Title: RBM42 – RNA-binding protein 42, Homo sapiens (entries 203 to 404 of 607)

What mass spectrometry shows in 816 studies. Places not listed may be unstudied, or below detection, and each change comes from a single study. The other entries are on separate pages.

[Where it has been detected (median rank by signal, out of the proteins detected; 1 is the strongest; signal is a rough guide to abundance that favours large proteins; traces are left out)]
* TT cells	no. 3000 of 8100 (1 study)
* aortic smooth muscle cells	no. 2400 of 5300 (1 study)
* MCF10A cells	no. 2800 of 6800 (4 studies, 2400 to 3100)
* U937 cells	no. 2600 of 5800 (5 studies, 1200 to 4200)
* brain microvascular endothelial cells	no. 2300 of 4900 (3 studies, 1900 to 2400)
* aortic endothelial cells	no. 3100 of 8600 (1 study)
* SaOS-2 cells	no. 2800 of 7000 (1 study)
* HUVEC	no. 2900 of 7500 (4 studies, 2600 to 3700)
* NT2-D1 cells	no. 2300 of 4800 (1 study)
* adrenal gland	no. 2800 of 6900 (2 studies, 2100 to 3500)
* fibroblasts (Homo sapiens with Murine respirovirus)	no. 2900 of 7300 (1 study)
* embryonic stem cells	no. 2900 of 7200 (5 studies, 2100 to 3800)
* peripheral blood AML blasts	no. 2500 of 5500 (1 study)
* Huh7 xenograft tumor (Homo sapiens with Mus musculus)	no. 2200 of 4400 (1 study)
* CD3+ T cells	no. 1900 of 3100 (1 study)
* iPSC-derived endothelial cells	no. 2800 of 6700 (1 study)
* meibomian gland carcinoma cells	no. 2100 of 3800 (1 study)
* endometrium	no. 2100 of 4000 (1 study)
* NCI-H2030 cells	no. 2600 of 5600 (2 studies, 2200 to 2900)
* fibroblasts	no. 2900 of 7300 (3 studies, 2300 to 4100)
* PLB-985 cells	no. 2600 of 5900 (1 study)
* A549 cells (Homo sapiens with Influenza A virus)	no. 2900 of 7100 (4 studies, 2300 to 3400)
* 22Rv1 cells	no. 2500 of 5200 (7 studies, 1800 to 3400)
* low-grade serous ovarian carcinoma cell lines	no. 2500 of 5500 (1 study)
* melanoma	no. 2900 of 7300 (3 studies, 2500 to 4300)
* Caco-2 cells (Homo sapiens with Severe acute respiratory syndrome coronavirus 2)	no. 2400 of 5100 (4 studies, 1600 to 2800)
* PC-3 cells	no. 2800 of 6400 (9 studies, middle half 2200 to 3200)
* A549-hACE2 cells	no. 2800 of 6700 (1 study)
* iPSC-derived astrocytes	no. 2700 of 6000 (2 studies, 1900 to 3500)
* A375R cells	no. 2600 of 5600 (1 study)
* OCI-AML3 cells	no. 2300 of 4300 (3 studies, 2100 to 3000)
* jejunal enterocytes	no. 2700 of 6200 (1 study)
* frontal lobe	no. 1900 of 3000 (1 study)
* A549-hACE2 cells (Homo sapiens with Severe acute respiratory syndrome coronavirus 2)	no. 2900 of 6700 (1 study)
* THP-1 cells	no. 2700 of 5900 (12 studies, middle half 2100 to 3000)
* NALM-6 cells	no. 3200 of 8100 (1 study)
* HMEC-1 cells	no. 2000 of 3300 (1 study)
* ovarian tumor	no. 3200 of 8100 (2 studies, 2900 to 3400)
* Merkel cell carcinoma xenograft tumor (Homo sapiens with Mus musculus)	no. 3600 of 11000 (1 study)
* peripheral blood leukocytes	no. 2200 of 4100 (1 study)
* memory T cells	no. 2600 of 5500 (1 study)
* cervical squamous cell carcinoma cells	no. 2800 of 6300 (1 study)
* Caco-2 cells	no. 2600 of 5200 (5 studies, 1900 to 3900)
* SET-2 cells	no. 2700 of 5900 (1 study)
* DU145 cells	no. 2800 of 6200 (2 studies, 2400 to 3200)
* cerebellum	no. 2200 of 3900 (1 study)
* MM6 cells	no. 2700 of 5900 (1 study)
* differentiated neural progenitor cells	no. 2700 of 5900 (1 study)
* hTERT RPE-1 cells	no. 3200 of 7800 (2 studies, 1800 to 4500)
* breast	no. 2700 of 5900 (1 study)
* liver sinusoidal endothelial cells	no. 3000 of 6800 (1 study)
* OCI-AML5 cells	no. 2800 of 5900 (1 study)
* astrocytes (Homo sapiens with Human immunodeficiency virus 1 with Severe acute respiratory syndrome coronavirus 2)	no. 2700 of 5600 (1 study)
* MDA-MB-231 cells	no. 2500 of 5000 (28 studies, middle half 1800 to 3300)
* BJ-5ta cells	no. 2900 of 6400 (1 study)
* PL-21 cells	no. 2700 of 5700 (1 study)
* H441 cells	no. 3200 of 7700 (2 studies, 2100 to 4200)
* regulatory T cells	no. 2000 of 3100 (1 study)
* pluripotent stem cells	no. 2700 of 5600 (1 study)
* KG-1a cells	no. 2800 of 6000 (1 study)
* OVCAR-8 cells	no. 2900 of 6300 (2 studies, 2500 to 3300)
* lung endothelial cells	no. 3300 of 8500 (1 study)
* HEK293 Flp-In cells	no. 3300 of 8400 (1 study)
* soleus muscle	no. 2800 of 5800 (1 study)
* lung	no. 3400 of 8800 (3 studies, 3200 to 3700)
* HFFF-TERT fibroblasts (Homo sapiens with Vaccinia virus)	no. 3000 of 6900 (2 studies, 2600 to 3500)
* pheochromocytoma cells	no. 2200 of 3600 (1 study)
* iPSC-derived myoblasts	no. 2800 of 5700 (1 study)
* SCC13 cells	no. 2400 of 4400 (1 study)
* SK-N-SH cells (Homo sapiens with Severe acute respiratory syndrome coronavirus 2)	no. 2500 of 4600 (1 study)
* HFFF-TERT fibroblasts	no. 3100 of 6900 (2 studies, 2700 to 3500)
* AML blasts	no. 2600 of 5000 (1 study)
* liver endothelial cells	no. 3400 of 8400 (1 study)
* A-498 cells	no. 3200 of 7400 (1 study)
* kidney	no. 2300 of 3900 (1 study)
* activated CD4+ T cells	no. 2200 of 3400 (1 study)
* pancreatic cancer cells	no. 3000 of 6300 (3 studies, 2800 to 4100)
* mature monocyte-derived dendritic cells	no. 2300 of 3800 (1 study)
* CD8+ T cells	no. 2000 of 2900 (1 study)
* colorectal cancer organoids	no. 3000 of 6300 (2 studies, 2000 to 3900)
* SK-BR-3 cells	no. 2800 of 5700 (2 studies, 2500 to 3100)
* Flp-In 293 cells	no. 3300 of 7700 (1 study)
* oral squamous cell carcinoma	no. 2500 of 4600 (1 study)
* BEAS-2B cells	no. 2700 of 5100 (2 studies, 890 to 4500)
* JJN-3 cells	no. 3500 of 8400 (1 study)
* colon	no. 2900 of 5800 (2 studies, 2400 to 3300)
* endothelial colony forming cells	no. 3400 of 8300 (1 study)
* HCT-15 cells	no. 2900 of 5900 (2 studies, 2200 to 3600)
* Kasumi-1 cells	no. 2700 of 5200 (2 studies, 2700 to 2800)
* OKF6/TERT1 cells	no. 2400 of 4100 (1 study)
* astrocytes (Homo sapiens with Severe acute respiratory syndrome coronavirus 2)	no. 2800 of 5600 (1 study)
* SK-MEL-239 cells	no. 2600 of 4700 (1 study)
* NCI-H929 cells	no. 3500 of 8500 (1 study)
* OECM-1 cells	no. 3100 of 6700 (1 study)
* limbal epithelial stem cells	no. 2400 of 4100 (1 study)
* mesenchymal stem cells	no. 3200 of 6900 (2 studies, 2900 to 3400)
* MDA-MB-468 cells	no. 3000 of 6200 (4 studies, 1900 to 4100)
* OCI-Ly1 cells	no. 3400 of 7900 (1 study)
* JeKo-1 cells	no. 2800 of 5500 (1 study)
* HFFF-TERT fibroblasts (Homo sapiens with human cytomegalovirus)	no. 2900 of 5800 (1 study)
* telencephalic organoids	no. 2900 of 5900 (1 study)
* naive T cells	no. 2800 of 5400 (1 study)
* ME-1 cells	no. 2900 of 5800 (1 study)
* HK-2 cells (Homo sapiens with Severe acute respiratory syndrome coronavirus 2)	no. 2500 of 4300 (1 study)
* SKM-1 cells	no. 3000 of 6000 (1 study)
* myotubes	no. 2700 of 4800 (1 study)
* SKOV3-IP1 cells	no. 3100 of 6300 (1 study)
* SiHa cells (Homo sapiens with Human papillomavirus type 16)	no. 2400 of 3900 (1 study)
* dermal fibroblasts	no. 3000 of 5800 (6 studies, 1600 to 3500)
* umbilical vein endothelial cells	no. 3000 of 5900 (3 studies, 2000 to 3100)
* SNU-423 cells	no. 3200 of 6600 (1 study)
* THP-1 cells (Homo sapiens with Semliki Forest virus)	no. 2700 of 4900 (1 study)
* cardiac endothelial cells	no. 3600 of 8400 (1 study)
* OCI-AML2 cells	no. 2800 of 5200 (2 studies, 2600 to 3000)
* epidermis of skin equivalent	no. 2400 of 3700 (1 study)
* induced regulatory T cells	no. 2300 of 3500 (1 study)
* CuFi-5 cells	no. 2400 of 3700 (1 study)
* A1847 cells	no. 2600 of 4400 (1 study)
* CD4+CCR6+ T cells	no. 2800 of 5000 (1 study)
* HT-1080 cells	no. 2800 of 5000 (5 studies, 1400 to 4400)
* N/TERT-1 keratinocytes	no. 3300 of 6900 (1 study)
* 143B cells	no. 2600 of 4500 (1 study)
* blood outgrowth endothelial cells	no. 3600 of 8300 (1 study)
* pancreatic islets	no. 2900 of 5200 (2 studies, 2200 to 3500)
* breast tumor	no. 2700 of 4700 (4 studies, 2600 to 3100)
* cardiac organoids	no. 2900 of 5200 (2 studies, 1900 to 3800)
* peripheral blood mononuclear cells	no. 3100 of 6100 (4 studies, 1400 to 4300)
* iPSC-derived macrophages	no. 3800 of 9100 (1 study)
* BT-474 cells	no. 3000 of 5800 (4 studies, 2300 to 3300)
* MUTZ-3 cells	no. 2600 of 4200 (1 study)
* intermediate monocytes	no. 2600 of 4100 (1 study)
* OMM2.5 cells	no. 2300 of 3400 (1 study)
* luminal progenitor cells	no. 3100 of 5800 (1 study)
* SW480 and SW620 cells	no. 2400 of 3700 (1 study)
* SK-N-BE(2)-C cells	no. 2800 of 4700 (1 study)
* SD-1 cells	no. 3000 of 5700 (1 study)
* NCI-H1568 cells	no. 3400 of 7200 (1 study)
* pericytes (Homo sapiens with Severe acute respiratory syndrome coronavirus 2)	no. 3300 of 6500 (1 study)
* NB4 cells	no. 2800 of 4900 (2 studies, 2600 to 3100)
* astrocytes	no. 3000 of 5600 (1 study)
* keratinocytes	no. 2700 of 4300 (1 study)
* GAMG cells	no. 3400 of 7000 (2 studies, 3300 to 3500)
* diffuse intrinsic pontine glioma cells	no. 2500 of 3800 (1 study)
* T2 cells	no. 2800 of 4700 (1 study)
* CHME3 cells	no. 2500 of 3800 (1 study)
* colorectal tumor	no. 3700 of 8000 (2 studies, 2800 to 4500)
* Mono-Mac-6 cells	no. 3200 of 6000 (1 study)
* urothelial cells (Homo sapiens with BK polyomavirus)	no. 3600 of 7500 (1 study)
* ML-2 cells	no. 3100 of 5800 (1 study)
* iPSC-derived cardiac cells	no. 3400 of 6800 (1 study)
* HEK293A cells	no. 2700 of 4400 (1 study)
* NCI-H1975 cells	no. 3700 of 7900 (1 study)
* T cells	no. 2700 of 4400 (3 studies, 1700 to 2800)
* microglia	no. 3500 of 7200 (1 study)
* pluripotent stem cell-derived neurons	no. 2600 of 4100 (1 study)
* Capan-2 cells	no. 2900 of 4900 (1 study)
* Ewing sarcoma xenograft tumors (Homo sapiens with Mus musculus)	no. 3100 of 5600 (1 study)
* Burkitt lymphoma tumor	no. 2900 of 4900 (1 study)
* stem cell-derived cerebral organoids	no. 3100 of 5600 (1 study)
* urothelial cells	no. 3600 of 7500 (1 study)
* cancer cell lines	no. 3500 of 6900 (2 studies, 3200 to 3700)
* TIG-3 cells	no. 3400 of 6700 (1 study)
* monocyte-derived mature dendritic cells	no. 2600 of 3800 (1 study)
* H9 embryonic stem cells	no. 2800 of 4600 (1 study)
* proximal tubular epithelial cells	no. 3300 of 6400 (1 study)
* ARPE-19 cells	no. 3400 of 6600 (2 studies, 3000 to 3800)
* glioma stem cells	no. 3900 of 8500 (2 studies, 3000 to 4800)
* iPSC-derived neural cells	no. 3800 of 8300 (1 study)
* LOUCY cells	no. 2500 of 3600 (1 study)
* HK-2 cells	no. 2900 of 4600 (2 studies, 2800 to 2900)
* urothelial tumor cells	no. 2600 of 3700 (1 study)
* exocrine pancreas	no. 3200 of 5800 (2 studies, 2800 to 3600)
* LNCaP AI cells	no. 3500 of 6700 (1 study)
* pancreatic duct-like organoids	no. 3100 of 5200 (2 studies, 2800 to 3300)
* induced hepatocytes	no. 3300 of 5900 (1 study)
* cultured breast cell line	no. 3600 of 6900 (1 study)
* cortical organoids	no. 3000 of 4900 (3 studies, 2300 to 3400)
* KG-1 cells	no. 3300 of 6000 (1 study)
* pericytes (Homo sapiens with Human immunodeficiency virus 1 with Severe acute respiratory syndrome coronavirus 2)	no. 3500 of 6500 (1 study)
* granulosa cells	no. 3100 of 5200 (2 studies, 3000 to 3100)
* induced neurons	no. 3600 of 7000 (2 studies)
* THP-1 macrophages	no. 3200 of 5500 (3 studies, 2600 to 3400)
* endothelial cells	no. 2800 of 4300 (1 study)
* stem cell-derived cardiomyocyte aggregates	no. 2700 of 4000 (1 study)
* iPSC-derived microglia	no. 3500 of 6500 (1 study)
* hepatic stellate cells	no. 3500 of 6400 (1 study)
* fibroblasts (Homo sapiens with Human betaherpesvirus 5)	no. 3600 of 6900 (1 study)
* NCI-H292 cells	no. 3400 of 6000 (1 study)
* brain organoids (Homo sapiens with Oropouche virus)	no. 3200 of 5200 (1 study)
* enteroids	no. 3500 of 6300 (1 study)
* MRC-5 cells (Homo sapiens with Simian adenovirus Y25 with Severe acute respiratory syndrome coronavirus 2)	no. 3400 of 5900 (1 study)
* HFFF2 cells (Homo sapiens with Human betaherpesvirus 5)	no. 3600 of 6800 (1 study)
* skin organoid epidermis	no. 3700 of 7100 (1 study)
* bone marrow mesenchymal stem cells	no. 3300 of 5500 (2 studies, 1700 to 4900)
* liver	no. 3600 of 6500 (4 studies, 2900 to 4900)
* embryoid bodies	no. 3100 of 4700 (1 study)
* lung tumor	no. 3400 of 5900 (2 studies, 2900 to 3900)
* U251 cells	no. 3600 of 6600 (2 studies, 3500 to 3700)
* HFFF2 cells	no. 3600 of 6700 (1 study)
* AsPC-1 cells	no. 3300 of 5300 (2 studies, 2800 to 3800)
* HD-MB03 cells	no. 3000 of 4300 (2 studies, 2500 to 3500)
* renal proximal tubular epithelial cells (Homo sapiens with BK polyomavirus)	no. 3900 of 7500 (1 study)